Rab7 (Ras-related protein Rab7), Drosophila melanogaster [O76742]

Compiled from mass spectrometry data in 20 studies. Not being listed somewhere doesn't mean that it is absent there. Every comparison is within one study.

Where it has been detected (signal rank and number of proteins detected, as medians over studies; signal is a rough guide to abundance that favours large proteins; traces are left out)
  larva: #770 of 5100 (2 studies, 720 to 820)
  head: #850 of 4600 (4 studies, 560 to 1400)
  prepupa: #1000 of 6900 (1 study)
  midgut: #640 of 1900 (2 studies, 500 to 790)
  S2R+ cells: #1000 of 4200 (1 study)
  whole body: #1100 of 4900 (2 studies, 1100 to 1200)
  flight muscle: #760 of 2200 (1 study)
  embryo: #660 of 1600 (1 study)
  testis: #1300 of 5700 (1 study)
  male accessory gland: #800 of 1500 (1 study)
  preblastoderm embryo extract: #1000 of 2500 (1 study)
  female reproductive tract: #930 of 1700 (1 study)

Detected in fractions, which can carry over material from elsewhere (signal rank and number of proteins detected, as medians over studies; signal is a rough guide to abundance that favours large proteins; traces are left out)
  S2 cells, lipid droplets: #120 of 4100 (1 study)
  L2-4 cells, membranes: #280 of 3900 (1 study)
  L2-4 cells, final pellet: #270 of 3300 (1 study)
  L2-4 cells, soluble nuclear extract: #400 of 3800 (1 study)
  L2-4 cells, cytoplasm: #490 of 3300 (1 study)
  Kc167 cells, nucleus: #520 of 3600 (1 study)
  L2-4 cells, chromatin: #570 of 3400 (1 study)
  embryo, nuclear matrix: #370 of 1300 (1 study)

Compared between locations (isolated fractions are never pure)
  jump muscle vs flight muscle — Drosophila melanogaster — 2.2× lower (n=2)